Caenorhabditis elegans atln-1, GB1/RHD3-type G domain-containing protein [Q9BMU4]

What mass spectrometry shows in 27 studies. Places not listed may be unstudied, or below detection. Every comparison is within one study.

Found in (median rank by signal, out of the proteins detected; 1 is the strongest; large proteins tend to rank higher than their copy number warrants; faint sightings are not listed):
  dauer larva — rank 590 of 3100 (1 study)
  intestine — rank 500 of 2100 (1 study)
  larva — rank 690 of 3300 (1 study)
  young adult — rank 690 of 3000 (4 studies, 480 to 990)
  whole body — rank 970 of 5100 (5 studies, 400 to 1200)
  whole animal — rank 970 of 4700 (4 studies, 750 to 2000)
  whole organism — rank 920 of 4100 (6 studies, 640 to 1300)
  adult worm — rank 880 of 2100 (1 study)
  gonad — rank 1100 of 2500 (1 study)
  whole worm — rank 960 of 1400 (1 study)
  embryo — rank 1200 of 1900 (1 study)

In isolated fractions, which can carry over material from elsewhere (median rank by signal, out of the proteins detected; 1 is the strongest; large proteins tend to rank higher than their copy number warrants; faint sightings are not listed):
  whole animal, polysomes — rank 380 of 2900 (1 study)
  whole-animal lysate, insoluble fraction — rank 640 of 2700 (1 study)
  whole animal, insoluble fraction — rank 840 of 3900 (1 study)

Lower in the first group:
  whole L1 larvae of Caenorhabditis elegans (wild type N2) | UV-B (60 mJ/cm2, 6 h) vs mock treatment | 1.7-fold (n=5)
  whole L1 larvae of Caenorhabditis elegans lin-52(n771) mutants | UV-B (60 mJ/cm2, 6 h) vs mock treatment | 1.8-fold (n=5)
  soluble fraction of lysate from non-synchronized hsp-17 deletion Caenorhabditis elegans heated at 37 °C | added Sip1 vs no added chaperone | 2.1-fold (n=4)
  whole adult Caenorhabditis elegans worms fed E. coli HT115 | adult day 12 vs adult day 2, both control RNAi | 1.6-fold (n=5)

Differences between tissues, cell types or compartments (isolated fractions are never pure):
  Caenorhabditis elegans | gonad vs intestine, single-worm tissue | 4.7-fold lower (n=6)
  Caenorhabditis elegans | gonad vs intestine, tissue pooled from five worms | 4.7-fold lower (n=4)
  Caenorhabditis elegans | gonad vs intestine | 5.9-fold lower (n=3)